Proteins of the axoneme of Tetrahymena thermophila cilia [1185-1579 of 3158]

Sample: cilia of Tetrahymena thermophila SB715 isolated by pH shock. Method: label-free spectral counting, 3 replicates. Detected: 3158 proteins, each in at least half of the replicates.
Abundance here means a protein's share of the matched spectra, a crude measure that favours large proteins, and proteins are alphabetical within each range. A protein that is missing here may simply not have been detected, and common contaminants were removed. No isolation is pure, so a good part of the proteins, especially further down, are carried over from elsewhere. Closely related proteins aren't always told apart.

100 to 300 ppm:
ACBD7; ADF73; AIMP1; APB2; APE4; APM1; ARPC3; BBC42; BBS4; CAM1; CCDC63/114-3; CCF8; CDC5�; CMK2�; COPS2; COPS4; COPS6; COPS8; CTH40; DIC4; DOP1; DRH16; DRH44; DRH9; DRP2; DYN1; ELP3; FIM1; GRL7.
GST18; GST19; GST57; GST58; GST62; H1; HEH1; IGR2; LC10; LIA2; MAK1; MCF3; MCM4; MCM6; MCM7 (MCM7 DNA replication licensing factor MCM7 (EC 3.6.4.12) cell cycle); MDH3; MDH4; MDLG1; MLP1; MPK2; MRNC29; MRNN15; MRNO19; MRPL4; MRT4; NCB1; NMD2; NPHP3; NRK32.
NUG1; ODF3L-2; PELO1; PFK1; PFK2; PMR1; PPI16; PPI8; PPO1; PRP10; PRP12; PSMA1; PSMB1; PSMB2; PSMB3; PSMB4; PSMB6; PYK3; Q24CE5 (Dynein light chain microtubule-based process); RAB1C; RAB57; RABX33; RAD51; RPA1; RPC5; RPL30; RPL34; RPS12[2]; RPS27.
RPS28; RPS30; RPS31; RRM61; SEC141; SFB2; SIMPL-2; TCB2; TTC8; TTHERM_00001220 (Transmembrane protein, putative" immune response); TTHERM_00006350 (Uncharacterized protein); TTHERM_00006390 (EF hand protein); TTHERM_000069209 (EF-hand domain-containing protein); TTHERM_00011540 (Enoyl-(Acyl carrier) reductase); TTHERM_00013480 (Importin N-terminal domain-containing protein intracellular protein transport); TTHERM_00016060 (Short chain dehydrogenase reductase family protein, putative); TTHERM_000160999 (Nucleoside diphosphate kinase (EC 2.7.4.6) CTP biosynthetic process); TTHERM_00016600 (Methionine aminopeptidase (EC 3.4.11.18) protein initiator methionine removal); TTHERM_00023940 (Leucine rich repeat protein); TTHERM_00024480 (PX domain protein); TTHERM_000287919 (Uncharacterized protein); TTHERM_000293429 (Zinc finger, C2HC5-type family protein" microtubule-based movement); TTHERM_000339939 (Ubiquitin-like Rad60 SUMO-like protein); TTHERM_00037110 (CRAL TRIO domain protein); TTHERM_00041590 (Glutathione S-transferase, carboxy-terminal domain protein" glutathione metabolic process); TTHERM_00043950 (Uncharacterized protein); TTHERM_00044990 (Fumarylacetoacetase (EC 3.7.1.2) (Fumarylacetoacetate hydrolase) L-phenylalanine catabolic process); TTHERM_00046180 (Tyrosine/nicotianamine aminotransferase biosynthetic process); TTHERM_00046360 (Uncharacterized protein).
TTHERM_000470561 (Uncharacterized protein); TTHERM_00047230 (Transmembrane protein, putative); TTHERM_000492363 (Kinase domain protein); TTHERM_000499375 (Aminomethyltransferase (EC 2.1.2.10) (Glycine cleavage system T protein) glycine catabolic process); TTHERM_00052510 (Ribosomal protein L22/L17e translation); TTHERM_000537069 (Transmembrane protein, putative); TTHERM_00053800 (Alkylglycerone-phosphate synthase (Alkyl-DHAP synthase) (EC 2.5.1.26) ether lipid biosynthetic process); TTHERM_00053930 (Calmodulin-domain kinase); TTHERM_00058260 (Aldo/keto reductase family oxidoreductase); TTHERM_00059240 (Cell division cycle-like protein, putative" cell division); TTHERM_000666223 (Nucleolar protein 10 pseudouridine synthesis); TTHERM_00069230 (Kinesin motor catalytic domain protein microtubule-based movement); TTHERM_00069360 (Kelch motif protein); TTHERM_00069400 (NPL4 family protein); TTHERM_00070820 (von willebrand factor type A domain protein, putative); TTHERM_00077270 (Phospholipid scramblase); TTHERM_00079720 (SNF7 family protein vacuolar transport); TTHERM_00079910 (116 kDa U5 small nuclear ribonucleoprotein component (U5 snRNP-specific protein, 116 kDa)" mRNA processing); TTHERM_000802459 (Tricarboxylate transporter transmembrane transport); TTHERM_00085480 (Leucine rich repeat protein); TTHERM_00101190 (Uncharacterized protein); TTHERM_00102730 (Alanine--glyoxylate transaminase (EC 2.6.1.44) organic phosphonate catabolic process); TTHERM_00105450 (Dihydrolipoyllysine-residue succinyltransferase (EC 2.3.1.61) L-lysine catabolic process to acetyl-CoA via saccharopine); TTHERM_001108479 (Nuclear transport factor 2); TTHERM_00118620 (Methyltransferase domain protein methylation); TTHERM_00118630 (Serine/threonine-protein phosphatase 2A activator (EC 5.2.1.8) (Phosphotyrosyl phosphatase activator)); TTHERM_00120830 (Uncharacterized protein); TTHERM_00120890 (C2 domain protein); TTHERM_00120980 (Metallo-beta-lactamase family protein glutathione metabolic process).
TTHERM_00122160 (Beta-tubulin folding cofactor D positive regulation of GTPase activity); TTHERM_00129710 (WD domain, G-beta repeat protein); TTHERM_00136240 (Ribosomal protein L15, putative" translation); TTHERM_00137900 (Uncharacterized protein); TTHERM_00138280 (Alix V-shaped domain binding to HIV protein); TTHERM_00140890 (Patatin family phospholipase lipid metabolic process); TTHERM_00143770 (Inorganic diphosphatase (EC 3.6.1.1) phosphate-containing compound metabolic process); TTHERM_00145090 (Zinc-binding dehydrogenase family oxidoreductase); TTHERM_00145210 (Zinc-binding dehydrogenase family oxidoreductase); TTHERM_00145790 (STOP protein); TTHERM_00145830 (Uncharacterized protein); TTHERM_00145900 (Scp-like extracellular protein, putative); TTHERM_00145930 (SIS domain protein carbohydrate derivative metabolic process); TTHERM_00146420 (Uncharacterized protein); TTHERM_00148970 (AmmeMemoRadiSam system protein B); TTHERM_00149859 (Thioredoxin); TTHERM_00151190 (E3 ubiquitin-protein ligase MYCBP2, putative); TTHERM_00158420 (Uncharacterized protein); TTHERM_00171780 (Uncharacterized protein); TTHERM_00192060 (Uncharacterized protein); TTHERM_00194030 (Uncharacterized protein); TTHERM_00195860 (Amine-terminal domain thiolase); TTHERM_00195970 (Organic solute transporter 1); TTHERM_00197760 (YTH domain-containing protein); TTHERM_00214830 (PARP alpha-helical domain-containing protein protein ADP-ribosylation); TTHERM_00219140 (Uncharacterized protein); TTHERM_00219280 (Uncharacterized protein); TTHERM_00225860 (C2 domain protein); TTHERM_00227210 (UMP-CMP kinase).
TTHERM_00227880 (Patatin family phospholipase lipid metabolic process); TTHERM_00230960 (Glycoside hydrolase family 38 amine-terminal domain protein mannose metabolic process); TTHERM_00241780 (Tetratricopeptide repeat protein); TTHERM_00242188 (Uncharacterized protein); TTHERM_00242500 (Nucleolar GTP-binding protein 1 ribosome biogenesis); TTHERM_00249870 (Ubiquitin elongating factor core protein ubiquitin-dependent protein catabolic process); TTHERM_00266570 (V-type proton ATPase subunit a); TTHERM_00267890 (Zinc finger transcription factor sma protein, putative); TTHERM_00268000 (Uncharacterized protein); TTHERM_00268010 (Kinesin motor catalytic domain protein); TTHERM_00275750 (Electron transfer flavoprotein subunit beta (Beta-ETF)); TTHERM_00277490 (Copine protein); TTHERM_00279920 (Cation channel family protein cyclic nucleotide biosynthetic process); TTHERM_00283230 (Uncharacterized protein); TTHERM_00283720 (Uncharacterized protein); TTHERM_00290740 (Uncharacterized protein); TTHERM_00292250 (HECT domain ubiquitin transferase); TTHERM_00295650 (Serine/Threonine kinase domain protein); TTHERM_00297199 (Serine/Threonine kinase family protein); TTHERM_00299760 (Alpha/beta fold hydrolase); TTHERM_00300360 (Insulysin, insulin-degrading enzyme); TTHERM_00301740 (NAD-dependent epimerase/dehydratase family protein); TTHERM_00304340 (Tetratricopeptide repeat protein); TTHERM_00305630 (Uncharacterized protein); TTHERM_00310230 (Tetratricopeptide repeat protein); TTHERM_00312310 (Uncharacterized protein); TTHERM_00312330 (Opioid growth factor receptor); TTHERM_00312620 (Leucine Rich Repeat family protein); TTHERM_00312800 (Uncharacterized protein).
TTHERM_00313080 (Acyl-CoA dehydrogenase); TTHERM_00317000 (Actin); TTHERM_00322830 (Uncharacterized protein); TTHERM_00328610 (Uncharacterized protein); TTHERM_00332150 (Arrestin_N domain-containing protein); TTHERM_00332160 (Thioredoxin domain protein); TTHERM_00334510 (Geranylgeranyl transferase type-2 subunit alpha (EC 2.5.1.60) (Geranylgeranyl transferase type II subunit alpha) protein geranylgeranylation); TTHERM_00339700 (RRM domain-containing protein); TTHERM_00343500 (Signal recognition particle 54 kDa protein SRP-dependent cotranslational protein targeting to membrane); TTHERM_00349060 (Uncharacterized protein); TTHERM_00353450 (Serine/Threonine kinase domain protein); TTHERM_00355080 (Transmembrane protein, putative); TTHERM_00355330 (Oxysterol-binding protein); TTHERM_00355370 (Aspartyl aminopeptidase); TTHERM_00355700 (NAD(+)--protein-arginine ADP-ribosyltransferase); TTHERM_00361740 (Kinase domain protein); TTHERM_00363210 (ADP/ATP translocase (ADP,ATP carrier protein)" mitochondrial ADP transmembrane transport); TTHERM_00365450 (Na,H/K antiporter P-type ATPase alpha subunit family protein); TTHERM_00374900 (Long-chain-fatty-acid-CoA ligase family protein); TTHERM_00377250 (Adenylosuccinate lyase (ASL) (EC 4.3.2.2) (Adenylosuccinase) 'de novo' AMP biosynthetic process); TTHERM_00388510 (Uncharacterized protein); TTHERM_00389800 (SNF7 family protein mitotic chromosome condensation); TTHERM_00391420 (Uncharacterized protein); TTHERM_00392650 (Uncharacterized protein); TTHERM_00392680 (NACHT domain protein); TTHERM_00399360 (Uncharacterized protein); TTHERM_00410270 (MaoC-like domain protein); TTHERM_00415640 (Alpha/beta fold hydrolase); TTHERM_00420790 (EF-hand pair protein).
TTHERM_00426240 (Uncharacterized protein); TTHERM_00426360 (PX-SNARE domain protein); TTHERM_00437600 (Succinate--CoA ligase); TTHERM_00438870 (Serine/Threonine kinase domain protein); TTHERM_00441840 (Uncharacterized protein); TTHERM_00442780 (Uncharacterized protein); TTHERM_00444420 (Elongation factor Tu GTP-binding domain protein); TTHERM_00444470 (S-adenosylmethionine synthase (EC 2.5.1.6) one-carbon metabolic process); TTHERM_00445940 (Adenosine/AMP deaminase); TTHERM_00446250 (Uncharacterized protein); TTHERM_00446340 (Eukaryotic aspartyl protease); TTHERM_00455090 (Uncharacterized protein); TTHERM_00455270 (Uncharacterized protein); TTHERM_00463150 (Peptidase M16 inactive domain protein); TTHERM_00463800 (Plasma-membrane choline transporter); TTHERM_00464950 (Glycoside hydrolase family 31 protein carbohydrate metabolic process); TTHERM_00467310 (Uncharacterized protein); TTHERM_00471060 (SGS domain protein); TTHERM_00471920 (Ubiquitin carboxyl-terminal hydrolase (EC 3.4.19.12) proteasome-mediated ubiquitin-dependent protein catabolic process); TTHERM_00476710 (Cytochrome b5-like heme/steroid-binding domain protein); TTHERM_00476720 (Uncharacterized protein); TTHERM_00476940 (Uncharacterized protein); TTHERM_00486170 (Uncharacterized protein); TTHERM_00486610 (Uncharacterized protein); TTHERM_00487130 (Adenylate/guanylate cyclase domain protein cyclic nucleotide biosynthetic process); TTHERM_00497320 (Uncharacterized protein); TTHERM_00497990 (Eukaryotic translation initiation factor 4C); TTHERM_00498150 (AAA domain protein); TTHERM_00502240 (Methylcrotonoyl-CoA carboxylase subunit alpha).
TTHERM_00522240 (mTERF protein "regulation of transcription, DNA-templated); TTHERM_00522280 (Endo-1,4-beta-xylanase, putative" xylan catabolic process); TTHERM_00522290 (Uncharacterized protein); TTHERM_00522330 (Concanavalin A-like lectin/glucanase family protein); TTHERM_00522550 (Mini-chromosome maintenance replisome factor); TTHERM_00522740 (HEAT repeat protein); TTHERM_00529730 (STOP protein); TTHERM_00529750 (Kinesin motor catalytic domain protein microtubule-based movement); TTHERM_00530200 (Uncharacterized protein); TTHERM_00530250 (Aldehyde dehydrogenase cellular aldehyde metabolic process); TTHERM_00534010 (Zinc finger C-x8-C-x5-C-x3-H type protein); TTHERM_00535690 (TIP41like family protein regulation of phosphoprotein phosphatase activity); TTHERM_00537220 (Transmembrane amino acid transporter protein); TTHERM_00537370 (RIIa domain protein); TTHERM_00537380 (Transmembrane protein, putative); TTHERM_00540330 (Acyl-CoA dehydrogenase family protein); TTHERM_00549500 (Calmodulin 7-2); TTHERM_00549640 (Sperm-tail PG-rich repeat protein); TTHERM_00554370 (Phosphatidylinositol 3-kinase phosphatidylinositol-mediated signaling); TTHERM_00558180 (Uncharacterized protein); TTHERM_00562810 (C2 domain protein); TTHERM_00564540 (Uncharacterized protein); TTHERM_00569060 (Adenylyl cyclase-associated protein actin filament organization); TTHERM_00569310 (Glutathione S-transferase, amine-terminal domain protein" glutathione metabolic process); TTHERM_00571740 (Uncharacterized protein); TTHERM_00577250 (Uncharacterized protein); TTHERM_00577270 (Uncharacterized protein); TTHERM_00579210 (Uncharacterized protein); TTHERM_00585230 (Uncharacterized protein).
TTHERM_00585420 (EF hand protein); TTHERM_00585480 (Protein phosphatase 2C containing protein); TTHERM_00590060 (Uncharacterized protein); TTHERM_00590270 (Sucrose-6F-phosphate phosphohydrolase); TTHERM_00590480 (Phospholipase/carboxylesterase family protein); TTHERM_00614680 (Uncharacterized protein); TTHERM_00621410 (Alpha-soluble NSF attachment protein intracellular protein transport); TTHERM_00637030 (Uncharacterized protein); TTHERM_00637450 (Enoyl-(Acyl carrier) reductase); TTHERM_00637590 (Transmembrane protein, putative); TTHERM_00647310 (Serine/Threonine kinase domain protein); TTHERM_00649060 (Uncharacterized protein); TTHERM_00653790 (von willebrand factor type A domain protein); TTHERM_00659131 (WD_REPEATS_REGION domain-containing protein endoplasmic reticulum to Golgi vesicle-mediated transport); TTHERM_00666210 (Uncharacterized protein); TTHERM_00666370 (Transmembrane protein, putative); TTHERM_00666390 (3-beta hydroxysteroid dehydrogenase/isomerase family protein steroid biosynthetic process); TTHERM_00670170 (Ribosomal protein S9 translation); TTHERM_00670209 (Aminoacyl-tRNA hydrolase (EC 3.1.1.29)); TTHERM_00678080 (Uncharacterized protein); TTHERM_00678300 (Oxysterol-binding protein); TTHERM_00678560 (Acyl-CoA dehydrogenase); TTHERM_00678570 (Oxysterol-binding protein); TTHERM_00683080 (Oxysterol-binding protein lipid transport); TTHERM_00684620 (Kelch motif protein); TTHERM_00686110 (Serine/threonine-protein phosphatase (EC 3.1.3.16)); TTHERM_00691440 (Kelch motif protein); TTHERM_00691790 (Kelch motif protein); TTHERM_00703420 (Tetratricopeptide repeat protein).
TTHERM_00713350 (Transmembrane protein, putative); TTHERM_00716190 (Uncharacterized protein); TTHERM_00723540 (ZPR1 zinc-finger protein); TTHERM_00727830 (Adenosine/AMP deaminase); TTHERM_00729070 (Uncharacterized protein); TTHERM_00735340 (H(+)-exporting diphosphatase (EC 7.1.3.1)); TTHERM_00766400 (PfpI family intracellular protease); TTHERM_00766450 (SPRY domain protein); TTHERM_00770760 (Importin-beta amine-terminal domain protein intracellular protein transport); TTHERM_00771980 (Tetratricopeptide repeat protein); TTHERM_00773720 (Uncharacterized protein); TTHERM_00780640 (GAF domain protein); TTHERM_00781000 (Uncharacterized protein); TTHERM_00784250 (Uncharacterized protein); TTHERM_00784680 (RING-type domain-containing protein); TTHERM_00790590 (Plant dual-specificity MAP kinase kinase family domain protein); TTHERM_00790780 (Thymidine phosphorylase (TP) (EC 2.4.2.4) (TdRPase) pyrimidine nucleobase metabolic process); TTHERM_00809400 (NAD-dependent succinate-semialdehyde dehydrogenase); TTHERM_00836630 (RBR-type E3 ubiquitin transferase (EC 2.3.2.31)); TTHERM_00840010 (Uncharacterized protein); TTHERM_00842530 (Signal recognition particle subunit SRP68 (SRP68) SRP-dependent cotranslational protein targeting to membrane); TTHERM_00842720 (Cyclic nucleotide-binding domain protein); TTHERM_00852750 (Uncharacterized protein); TTHERM_00853090 (Uncharacterized protein); TTHERM_00858120 (IQ calmodulin-binding motif protein); TTHERM_00876990 (Vid27 cytoplasmic protein); TTHERM_00884600 (Copine protein); TTHERM_00898290 (Calpain family cysteine protease); TTHERM_00919590 (Uncharacterized protein).
TTHERM_00929590 (H/ACA ribonucleoprotein complex subunit pseudouridine synthesis); TTHERM_00938750 (DnaJ domain protein); TTHERM_00938910 (Uncharacterized protein); TTHERM_00941410 (WD domain, G-beta repeat protein); TTHERM_00951910 (Chitinase-like protein cluster protein carbohydrate metabolic process); TTHERM_00954380 (Oxoglutarate dehydrogenase (succinyl-transferring) (EC 1.2.4.2) tricarboxylic acid cycle); TTHERM_00974160 (Thioredoxin-like protein); TTHERM_00975380 (Actin); TTHERM_00997520 (Biopterin-dependent aromatic amino acid hydroxylase aromatic amino acid family metabolic process); TTHERM_00997670 (Inorganic diphosphatase (EC 3.6.1.1) phosphate-containing compound metabolic process); TTHERM_00997710 (Ubiquitin-like domain-containing protein); TTHERM_01000190 (Acyl-CoA synthetase (AMP-forming)/AMP-acid ligase II); TTHERM_01005320 (60S acidic ribosomal protein translational elongation); TTHERM_01014800 (Uncharacterized protein); TTHERM_01044770 (STOP protein); TTHERM_01055570 (Serine/threonine-protein phosphatase (EC 3.1.3.16) calcineurin-mediated signaling); TTHERM_01070340 (Serine/Threonine kinase domain protein); TTHERM_01076920 (ADP-ribosylglycohydrolase); TTHERM_01080400 (Dioxygenase domain protein); TTHERM_01083050 (Phospholipase/carboxylesterase family protein); TTHERM_01092490 (Kinase domain protein); TTHERM_01093750 (Nuclear movement protein); TTHERM_01094890 (Uncharacterized protein); TTHERM_01104920 (Developmentally-regulated GTP-binding protein); TTHERM_01119420 (Kinase domain protein); TTHERM_01119460 (Uncharacterized protein); TTHERM_01122730 (von willebrand factor type A domain protein); TTHERM_01169360 (Class V aminotransferase); TTHERM_01194630 (Cyclic nucleotide-binding domain protein).
TTHERM_01194640 (IQ calmodulin-binding motif protein); TTHERM_01197030 (F-box associated region protein); TTHERM_01207720 (Uncharacterized protein); TTHERM_01289010 (Serine/threonine-protein phosphatase (EC 3.1.3.16)); TTHERM_01299660 (SCP-2 sterol transfer family protein); TTHERM_01321550 (Adenosine/AMP deaminase); TUB/TULP; UBA13; UBC52; UCN2; UCV2; UPF1; VBP1; VMA7; VPS29; VPS41; VPS42; WDR62/MAPKBP1.